Rattus norvegicus AFG1-like ATPase (Afg1l)

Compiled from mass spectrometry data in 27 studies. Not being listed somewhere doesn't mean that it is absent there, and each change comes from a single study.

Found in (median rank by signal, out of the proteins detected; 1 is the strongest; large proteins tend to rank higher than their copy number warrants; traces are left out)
heart; #1100 of 4000 (11 studies, middle half 920 to 1400)
heart left ventricle; #1400 of 3300 (4 studies, 1100 to 1500)
frontal cortex; #2100 of 6700 (1 study)
lateral septum; #1700 of 3800 (1 study)
heart ventricle; #1400 of 2100 (1 study)
kidney; #2600 of 7300 (3 studies, 1800 to 2800)
cardiomyocytes; #2500 of 5500 (1 study)
atrial cardiomyocytes; #2500 of 4400 (1 study)
liver; #3000 of 5200 (2 studies, 1400 to 4600)
kidney tubules; #3300 of 5900 (1 study)
hippocampus; #4000 of 8500 (2 studies, 3700 to 4300)
spinal cord; #3800 of 6000 (2 studies, 3100 to 4500)
glomerulus; #4300 of 6200 (1 study)

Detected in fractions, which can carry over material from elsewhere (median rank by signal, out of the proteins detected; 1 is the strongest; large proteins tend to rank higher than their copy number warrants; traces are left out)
frontal cortex, synaptosomes; #1700 of 6700 (1 study)

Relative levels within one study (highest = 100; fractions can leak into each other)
heart 100, skeletal muscle 68, kidney 32, brain 24, down to liver 16